# Protein content of human HepG2 cells lacking MIC26 (APOO), grown in normoglycemic medium (rows 1–243 of 3653)

MIC26, also called apolipoprotein O (APOO), is a subunit of the MICOS complex in the inner mitochondrial membrane. MICOS shapes cristae and the junctions between cristae and the inner boundary membrane. MIC26 was deleted from HepG2 hepatoma cells by CRISPR double-nickase editing, and the cells were grown for three weeks in DMEM containing 1 g/l glucose before whole-cell proteomics.

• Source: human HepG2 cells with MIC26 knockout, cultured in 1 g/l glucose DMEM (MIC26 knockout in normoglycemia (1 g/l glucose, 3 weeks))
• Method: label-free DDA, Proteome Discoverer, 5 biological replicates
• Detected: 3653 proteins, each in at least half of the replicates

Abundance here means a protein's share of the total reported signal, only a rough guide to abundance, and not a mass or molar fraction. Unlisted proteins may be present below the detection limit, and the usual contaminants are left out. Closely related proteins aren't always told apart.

HSPA5 (Endoplasmic reticulum chaperone BiP): 5.2%; HSPD1 (60 kDa heat shock protein, mitochondrial): 3.7%; ACTB (Actin, cytoplasmic 1): 3.5%; HSP90B1 (Endoplasmin): 3.4%; ENO1 (Alpha-enolase): 1.6%; H2AC18 (Histone H2A type 2-A): 1.5%; HSP90AB1 (Heat shock protein HSP 90-beta): 1.5%; P4HB (Protein disulfide-isomerase): 1.4%; H2BC12 (Histone H2B type 1-K): 1.3%; KRT8 (Keratin, type II cytoskeletal 8): 1.3%; PDIA3 (Protein disulfide-isomerase A3): 1.2%; HSPE1 (10 kDa heat shock protein, mitochondrial): 1.1%.
KRT18 (Keratin, type I cytoskeletal 18): 1.1%; EEF1A1 (Elongation factor 1-alpha 1): 1%; PDIA4 (Protein disulfide-isomerase A4): 0.97%; HSPA9 (Stress-70 protein, mitochondrial): 0.93%; H3C15 (Histone H3.2): 0.8%; ATP5F1B (ATP synthase F(1) complex subunit beta, mitochondrial): 0.73%; TUBB (Tubulin beta chain): 0.72%; AKR1C1 (Aldo-keto reductase family 1 member C1): 0.7%; H4C1 (Histone H4): 0.69%; PRDX1 (Peroxiredoxin-1): 0.68%; GLUD1 (Glutamate dehydrogenase 1, mitochondrial): 0.65%; FASN (Fatty acid synthase): 0.63%.
NCL (Nucleolin): 0.61%; PEBP1 (Phosphatidylethanolamine-binding protein 1): 0.61%; PDIA6 (Protein disulfide-isomerase A6): 0.6%; HSPA8 (Heat shock cognate 71 kDa protein): 0.59%; TUBA1B (Tubulin alpha-1B chain): 0.58%; ATP5F1A (ATP synthase F(1) complex subunit alpha, mitochondrial): 0.53%; ALDOA (Fructose-bisphosphate aldolase A): 0.48%; NPM1 (Nucleophosmin): 0.47%; GAPDH (Glyceraldehyde-3-phosphate dehydrogenase): 0.46%; ACTN4 (Alpha-actinin-4): 0.46%; IDH1 (Isocitrate dehydrogenase [NADP] cytoplasmic): 0.46%; PPIA (Peptidyl-prolyl cis-trans isomerase A): 0.45%.
UGDH (UDP-glucose 6-dehydrogenase): 0.41%; SPTBN1 (Spectrin beta chain, non-erythrocytic 1): 0.39%; EEF2 (Elongation factor 2): 0.39%; HNRNPA2B1 (Heterogeneous nuclear ribonucleoproteins A2/B1): 0.38%; PKM (Pyruvate kinase PKM): 0.37%; PPIB (Peptidyl-prolyl cis-trans isomerase B): 0.36%; HNRNPA1 (Heterogeneous nuclear ribonucleoprotein A1): 0.35%; CALR (Calreticulin): 0.34%; ALDH1A1 (Aldehyde dehydrogenase 1A1): 0.33%; MDH2 (Malate dehydrogenase, mitochondrial): 0.32%; CKAP4 (Cytoskeleton-associated protein 4): 0.32%; C4A (Complement C4-A): 0.32%.
HYOU1 (Hypoxia up-regulated protein 1): 0.31%; LRPPRC (Leucine-rich PPR motif-containing protein, mitochondrial): 0.3%; HNRNPU (Heterogeneous nuclear ribonucleoprotein U): 0.3%; SFPQ (Splicing factor, proline- and glutamine-rich): 0.3%; STMN1 (Stathmin): 0.29%; RRBP1 (Ribosome-binding protein 1): 0.29%; FLNB (Filamin-B): 0.28%; RPS27A (Ubiquitin-ribosomal protein eS31 fusion protein): 0.28%; HNRNPM (Heterogeneous nuclear ribonucleoprotein M): 0.28%; KRT19 (Keratin, type I cytoskeletal 19): 0.28%; PGK1 (Phosphoglycerate kinase 1): 0.28%; LMNB1 (Lamin-B1): 0.26%.
LDHA (L-lactate dehydrogenase A chain): 0.26%; SPTAN1 (Spectrin alpha chain, non-erythrocytic 1): 0.26%; HNRNPK (Heterogeneous nuclear ribonucleoprotein K): 0.25%; VCP (Transitional endoplasmic reticulum ATPase): 0.25%; CANX (Calnexin): 0.25%; TKT (Transketolase): 0.24%; RAN (GTP-binding nuclear protein Ran): 0.23%; CES1 (Liver carboxylesterase 1): 0.23%; HNRNPC (Heterogeneous nuclear ribonucleoproteins C1/C2): 0.23%; ALDH2 (Aldehyde dehydrogenase, mitochondrial): 0.22%; LMNA (Prelamin-A/C): 0.22%; VDAC1 (Non-selective voltage-gated ion channel VDAC1): 0.22%.
XRCC6 (X-ray repair cross-complementing protein 6): 0.22%; GSTA1 (Glutathione S-transferase A1): 0.22%; HADHB (Trifunctional enzyme subunit beta, mitochondrial): 0.21%; FN1 (Fibronectin): 0.21%; SHMT2 (Serine hydroxymethyltransferase, mitochondrial): 0.2%; HADHA (Trifunctional enzyme subunit alpha, mitochondrial): 0.2%; TUFM (Elongation factor Tu, mitochondrial): 0.2%; FABP1 (Fatty acid-binding protein, liver): 0.2%; SLC25A5 (ADP/ATP translocase 2): 0.19%; HSP90AA1 (Heat shock protein HSP 90-alpha): 0.19%; GANAB (Neutral alpha-glucosidase AB): 0.19%; HNRNPA3 (Heterogeneous nuclear ribonucleoprotein A3): 0.19%.
FLNA (Filamin-A): 0.18%; AHCY (Adenosylhomocysteinase): 0.18%; AKR1B10 (Aldo-keto reductase family 1 member B10): 0.18%; NQO1 (NAD(P)H dehydrogenase [quinone] 1): 0.18%; PRDX2 (Peroxiredoxin-2): 0.18%; GDI2 (Rab GDP dissociation inhibitor beta): 0.17%; ANXA5 (Annexin A5): 0.17%; CLTC (Clathrin heavy chain 1): 0.17%; YWHAB (14-3-3 protein beta/alpha): 0.17%; MKI67 (Proliferation marker protein Ki-67): 0.17%; ATP1A1 (Sodium/potassium-transporting ATPase subunit alpha-1): 0.16%; SLC3A2 (Amino acid transporter heavy chain SLC3A2): 0.16%.
CCT6A (T-complex protein 1 subunit zeta): 0.16%; HSD17B4 (Peroxisomal multifunctional enzyme type 2): 0.16%; MYH9 (Myosin-9): 0.16%; CCT2 (T-complex protein 1 subunit beta): 0.16%; EIF4A1 (Eukaryotic initiation factor 4A-I): 0.16%; PHGDH (D-3-phosphoglycerate dehydrogenase): 0.16%; PFN1 (Profilin-1): 0.15%; PSAT1 (Phosphoserine aminotransferase): 0.15%; ETFB (Electron transfer flavoprotein subunit beta): 0.15%; FTL (Ferritin light chain): 0.15%; ERP29 (Endoplasmic reticulum resident protein 29): 0.15%; TXNDC5 (Thioredoxin domain-containing protein 5): 0.15%.
SRSF1 (Serine/arginine-rich splicing factor 1): 0.14%; ALDH4A1 (Delta-1-pyrroline-5-carboxylate dehydrogenase, mitochondrial): 0.14%; GOT1 (Aspartate aminotransferase, cytoplasmic): 0.14%; POR (NADPH--cytochrome P450 reductase): 0.14%; ANXA6 (Annexin A6): 0.14%; IGF2BP1 (Insulin-like growth factor 2 mRNA-binding protein 1): 0.14%; XRCC5 (X-ray repair cross-complementing protein 5): 0.14%; ATIC (Bifunctional purine biosynthesis protein ATIC): 0.14%; CDK1 (Cyclin-dependent kinase 1): 0.14%; CFL1 (Cofilin-1): 0.14%; CCT3 (T-complex protein 1 subunit gamma): 0.14%; AARS1 (Alanine--tRNA ligase, cytoplasmic): 0.14%.
PHB1 (Prohibitin 1): 0.13%; CS (Citrate synthase, mitochondrial): 0.13%; NME2 (Nucleoside diphosphate kinase B): 0.13%; CCT8 (T-complex protein 1 subunit theta): 0.13%; RPS3A (Small ribosomal subunit protein eS1): 0.13%; GOT2 (Aspartate aminotransferase, mitochondrial): 0.13%; EEF1G (Elongation factor 1-gamma): 0.13%; ACO2 (Aconitate hydratase, mitochondrial): 0.13%; HNRNPH1 (Heterogeneous nuclear ribonucleoprotein H): 0.12%; GFPT1 (Glutamine--fructose-6-phosphate aminotransferase [isomerizing] 1): 0.12%; CCT7 (T-complex protein 1 subunit eta): 0.12%; MTTP (Microsomal triglyceride transfer protein large subunit): 0.12%.
HSPA1B (Heat shock 70 kDa protein 1B): 0.12%; CTSB (Cathepsin B): 0.12%; CLIC1 (Chloride intracellular channel protein 1): 0.12%; TPI1 (Triosephosphate isomerase): 0.12%; ALDH18A1 (Delta-1-pyrroline-5-carboxylate synthase): 0.12%; SND1 (Staphylococcal nuclease domain-containing protein 1): 0.12%; NONO (Non-POU domain-containing octamer-binding protein): 0.12%; EPB41L2 (Band 4.1-like protein 2): 0.12%; VIL1 (Villin-1): 0.12%; PCK2 (Phosphoenolpyruvate carboxykinase [GTP], mitochondrial): 0.12%; ILF3 (Interleukin enhancer-binding factor 3): 0.12%; RPL4 (Large ribosomal subunit protein uL4): 0.11%.
ACADSB (Short/branched chain specific acyl-CoA dehydrogenase, mitochondrial): 0.11%; PABPC1 (Polyadenylate-binding protein 1): 0.11%; EML4 (Echinoderm microtubule-associated protein-like 4): 0.11%; HNRNPL (Heterogeneous nuclear ribonucleoprotein L): 0.11%; PGD (6-phosphogluconate dehydrogenase, decarboxylating): 0.11%; ACAT1 (Acetyl-CoA acetyltransferase, mitochondrial): 0.11%; RPSA (Small ribosomal subunit protein uS2): 0.11%; PSMD11 (26S proteasome non-ATPase regulatory subunit 11): 0.11%; MYH10 (Myosin-10): 0.11%; DHX9 (ATP-dependent RNA helicase A): 0.11%; PTBP1 (Polypyrimidine tract-binding protein 1): 0.11%; DDX17 (Probable ATP-dependent RNA helicase DDX17): 0.11%.
PGAM1 (Phosphoglycerate mutase 1): 0.1%; PARK7 (Parkinson disease protein 7): 0.1%; RPS3 (Small ribosomal subunit protein uS3): 0.1%; EPRS1 (Bifunctional glutamate/proline--tRNA ligase): 0.1%; TCP1 (T-complex protein 1 subunit alpha): 0.1%; RPN1 (Dolichyl-diphosphooligosaccharide--protein glycosyltransferase subunit 1): 0.099%; ANXA4 (Annexin A4): 0.099%; RPL12 (Large ribosomal subunit protein uL11): 0.098%; HDLBP (Vigilin): 0.098%; CCT4 (T-complex protein 1 subunit delta): 0.095%; PNN (Pinin): 0.095%; KHSRP (Far upstream element-binding protein 2): 0.095%.
SERPINH1 (Serpin H1): 0.094%; ACTN1 (Alpha-actinin-1): 0.094%; AK4 (Adenylate kinase 4, mitochondrial): 0.094%; SLC25A3 (Solute carrier family 25 member 3): 0.093%; ACAT2 (Acetyl-CoA acetyltransferase, cytosolic): 0.093%; VDAC2 (Non-selective voltage-gated ion channel VDAC2): 0.092%; NDUFAB1 (Acyl carrier protein, mitochondrial): 0.092%; PRDX6 (Peroxiredoxin-6): 0.091%; CCT5 (T-complex protein 1 subunit epsilon): 0.091%; DYNC1H1 (Cytoplasmic dynein 1 heavy chain 1): 0.091%; MATR3 (Matrin-3): 0.09%; AK2 (Adenylate kinase 2, mitochondrial): 0.089%.
EEF1D (Elongation factor 1-delta): 0.089%; AHNAK (Neuroblast differentiation-associated protein AHNAK): 0.088%; DDX39B (Spliceosome RNA helicase DDX39B): 0.088%; YWHAE (14-3-3 protein epsilon): 0.087%; WARS1 (Tryptophan--tRNA ligase, cytoplasmic): 0.087%; VAT1 (Synaptic vesicle membrane protein VAT-1 homolog): 0.086%; ACLY (ATP-citrate synthase): 0.085%; CTSD (Cathepsin D): 0.085%; ETFA (Electron transfer flavoprotein subunit alpha, mitochondrial): 0.085%; YWHAZ (14-3-3 protein zeta/delta): 0.085%; RPS2 (Small ribosomal subunit protein uS5): 0.085%; LAP3 (Cytosol aminopeptidase): 0.085%.
PRKDC (DNA-dependent protein kinase catalytic subunit): 0.084%; ACADVL (Very long-chain specific acyl-CoA dehydrogenase, mitochondrial): 0.083%; CAT (Catalase): 0.083%; TPM4 (Tropomyosin alpha-4 chain): 0.083%; HNRNPD (Heterogeneous nuclear ribonucleoprotein D0): 0.083%; PDLIM1 (PDZ and LIM domain protein 1): 0.082%; NHERF1 (Na(+)/H(+) exchange regulatory cofactor NHE-RF1): 0.082%; YARS1 (Tyrosine--tRNA ligase, cytoplasmic): 0.082%; PRDX3 (Thioredoxin-dependent peroxide reductase, mitochondrial): 0.082%; TLN1 (Talin-1): 0.081%; HNRNPR (Heterogeneous nuclear ribonucleoprotein R): 0.081%; UBA1 (Ubiquitin-like modifier-activating enzyme 1): 0.081%.
STIP1 (Stress-induced-phosphoprotein 1): 0.081%; RPL7 (Large ribosomal subunit protein uL30): 0.081%; RPS19 (Small ribosomal subunit protein eS19): 0.081%; TUBB4B (Tubulin beta-4B chain): 0.08%; FUS (RNA-binding protein FUS): 0.08%; IMMT (MICOS complex subunit MIC60): 0.079%; RPS4X (Small ribosomal subunit protein eS4, X isoform): 0.079%; SRSF3 (Serine/arginine-rich splicing factor 3): 0.079%; RPLP0 (Large ribosomal subunit protein uL10): 0.079%; GARS1 (Glycine--tRNA ligase): 0.078%; NIPSNAP1 (Protein NipSnap homolog 1): 0.078%; ST13 (Hsc70-interacting protein): 0.078%.
PAICS (Bifunctional phosphoribosylaminoimidazole carboxylase/phosphoribosylaminoimidazole succinocarboxamide synthetase): 0.078%; LONP1 (Lon protease homolog, mitochondrial): 0.077%; ALDH7A1 (Alpha-aminoadipic semialdehyde dehydrogenase): 0.076%; EIF3A (Eukaryotic translation initiation factor 3 subunit A): 0.076%; RALY (RNA-binding protein Raly): 0.076%; CYB5R3 (NADH-cytochrome b5 reductase 3): 0.076%; APOE (Apolipoprotein E): 0.075%; ACOT2 (Acyl-coenzyme A thioesterase 2, mitochondrial): 0.075%; FDXR (NADPH:adrenodoxin oxidoreductase, mitochondrial): 0.075%; SULT1A1 (Sulfotransferase 1A1): 0.074%; MTHFD1 (C-1-tetrahydrofolate synthase, cytoplasmic): 0.074%; MARS1 (Methionine--tRNA ligase, cytoplasmic): 0.074%.
MANF (Mesencephalic astrocyte-derived neurotrophic factor): 0.073%; SLC25A13 (Electrogenic aspartate/glutamate antiporter SLC25A13, mitochondrial): 0.072%; RBMX (RNA-binding motif protein, X chromosome): 0.071%; H2AC25 (Histone H2A type 3): 0.071%; SEC31A (Protein transport protein Sec31A): 0.071%; PRKCSH (Glucosidase 2 subunit beta): 0.071%; ACAA2 (3-ketoacyl-CoA thiolase, mitochondrial): 0.071%; PYCR1 (Pyrroline-5-carboxylate reductase 1, mitochondrial): 0.07%; ILF2 (Interleukin enhancer-binding factor 2): 0.07%; DSP (Desmoplakin): 0.07%; PCBP2 (Poly(rC)-binding protein 2): 0.07%; ACSS3 (Acyl-CoA synthetase short-chain family member 3, mitochondrial): 0.069%.
ARF3 (ADP-ribosylation factor 3): 0.068%; SSB (Lupus La protein): 0.068%; RAB1A (Ras-related protein Rab-1A): 0.068%.

ER chaperones, glycolytic enzymes such as alpha-enolase, and the hepatocyte keratins 8 and 18 are among the most abundant proteins. Complement C4-A and aldehyde dehydrogenase 1A1 reflect the liver-like secretory and metabolic character of HepG2.